Umps (Uridine 5'-monophosphate synthase), Rattus norvegicus

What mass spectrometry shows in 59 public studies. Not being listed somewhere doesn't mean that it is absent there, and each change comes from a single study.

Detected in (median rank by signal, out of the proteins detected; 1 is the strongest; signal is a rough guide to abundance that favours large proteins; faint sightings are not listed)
INS-1 cells; no. 300 of 5000 (1 study)
INS-1E cells; no. 390 of 6300 (2 studies, 380 to 390)
RCS cells; no. 310 of 3400 (1 study)
heart primordium; no. 580 of 7200 (1 study)
primitive heart tube; no. 680 of 7100 (1 study)
thymus; no. 630 of 3800 (1 study)
astrocytes; no. 640 of 3700 (1 study)
R28 cells; no. 730 of 4200 (1 study)
ovary; no. 660 of 2400 (1 study)
spermatocytes; no. 950 of 4300 (1 study)
cultured neuronal cells; no. 1200 of 6300 (1 study)
cardiac fibroblasts; no. 810 of 2800 (1 study)
kidney tubules; no. 1200 of 5900 (1 study)
spermatids; no. 1100 of 4200 (1 study)
PC12 cells; no. 1000 of 3700 (2 studies, 970 to 1100)
Sertoli cells; no. 1200 of 4400 (1 study)
spinal cord; no. 1700 of 6700 (2 studies, 660 to 2800)
cardiomyocytes; no. 1300 of 4000 (3 studies, 700 to 2100)
frontal cortex; no. 1600 of 5800 (2 studies, 1600 to 1700)
testis; no. 1400 of 4400 (2 studies, 1400 to 1500)
liver; no. 1300 of 3500 (7 studies, 660 to 1600)
kidney; no. 1600 of 5100 (3 studies, 1400 to 1600)
primary hepatocytes; no. 1200 of 2200 (1 study)
cortical neurons; no. 1800 of 4700 (1 study)
NR8383 cells; no. 2100 of 6000 (1 study)
neurointermediate lobe of pituitary; no. 2300 of 7400 (2 studies, 2200 to 2400)
bone marrow mesenchymal stromal cells; no. 2300 of 7300 (1 study)
cerebellum molecular layer; no. 2000 of 5100 (1 study)
heart left ventricle; no. 1600 of 3400 (1 study)
left atrium; no. 2100 of 5600 (1 study)
lung; no. 2500 of 7600 (2 studies, 2200 to 2800)
oligodendrocyte precursor cells; no. 1700 of 3400 (1 study)
trigeminal ganglion; no. 2100 of 4800 (1 study)
cerebellar white matter; no. 2100 of 4900 (1 study)
right atrium; no. 2300 of 5700 (1 study)
medial amygdala; no. 2100 of 4500 (1 study)
left ventricle; no. 2300 of 5400 (1 study)
cardiomyocyte-neuron co-culture; no. 1600 of 2500 (1 study)
skeletal muscle; no. 1900 of 3400 (1 study)
right ventricle; no. 2400 of 5300 (1 study)
glomerulus; no. 2700 of 6200 (1 study)
heart; no. 2500 of 4600 (3 studies, 2500 to 2700)
hippocampus; no. 2900 of 5600 (5 studies, 1700 to 3000)
brain; no. 2300 of 3300 (3 studies, 1800 to 2300)
atrial cardiomyocytes; no. 2800 of 4400 (1 study)
submandibular gland; no. 3100 of 4700 (1 study)

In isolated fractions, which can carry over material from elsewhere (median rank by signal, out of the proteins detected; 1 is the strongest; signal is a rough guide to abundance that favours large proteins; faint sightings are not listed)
INS-1E cells, cytoplasm; no. 190 of 6800 (1 study)
L6 myoblasts, membranes; no. 1600 of 6200 (1 study)

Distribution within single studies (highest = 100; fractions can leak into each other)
fractions of INS-1E cells: cytoplasm 100, whole 38, nucleus 1, membranes 1

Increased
3 days of differentiation vs undifferentiated myoblasts [membrane-enriched fraction of rat L6 myoblast cell line differentiated into myotubes]: 1.4× (n=3)

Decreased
angiotumoroid (tumor cells plus microvascular fragments) vs tumor cell spheroid [angiotumoroids of primary rat breast tumor cells co-cultured with adipose-derived microvascular fragments in low-attachment culture vs spheroids of primary rat breast tumor cells grown in low-attachment culture]: 1.6× (n=4)

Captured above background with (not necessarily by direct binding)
catalytically inactive Tent5a M1 pull-down vs uninduced control pull-down [anti-HA pull-downs from rat INS-1E cells]: quantified only in Tent5a M1 (n=4)

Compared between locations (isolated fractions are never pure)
defect callus with scaffold vs contralateral bone, diabetic rats, 21 days [femoral bone tissue of rats]: 1.7× lower (n=4)
cytoplasm vs total lysate [Rattus norvegicus INS-1E cells]: 2× higher (n=3)
membrane fraction vs total lysate [Rattus norvegicus INS-1E cells]: 53× lower (n=3)
nucleus vs total lysate [Rattus norvegicus INS-1E cells]: 33× lower (n=3)
tubules vs glomeruli, after ex vivo perifusion [Rattus norvegicus]: 4.2× higher (n=3)
lung vs kidney [Rattus norvegicus]: 1.9× lower (n=4)